## Gallus gallus Coiled-coil domain-containing protein 25 (CCDC25)

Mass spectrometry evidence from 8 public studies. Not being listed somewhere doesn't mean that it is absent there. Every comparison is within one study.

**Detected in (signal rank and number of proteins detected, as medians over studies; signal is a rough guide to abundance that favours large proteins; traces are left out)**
breast muscle [#250 of 1300 (1 study)]
midbrain [#1300 of 5800 (1 study)]
bursa of Fabricius (Gallus gallus with Reticuloendotheliosis virus) [#1600 of 5600 (1 study)]
chondrogenic micromass culture [#1800 of 5900 (1 study)]
liver [#1700 of 5300 (1 study)]
DT40 cells [#2100 of 5100 (2 studies, 1800 to 2500)]

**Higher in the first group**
day 15 vs day 1 of chondrogenic culture [chondrogenic micromass cultures from chicken embryonic limb bud chondroprogenitor cells]: 1.6-fold (n=3)
day 6 vs day 1 of chondrogenic culture [chondrogenic micromass cultures from chicken embryonic limb bud chondroprogenitor cells]: 1.7-fold (n=3)

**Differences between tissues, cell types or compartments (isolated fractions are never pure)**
migrasomes (trypsin) vs cell body [Gallus gallus embryo cells]: 1.5-fold lower (n=2)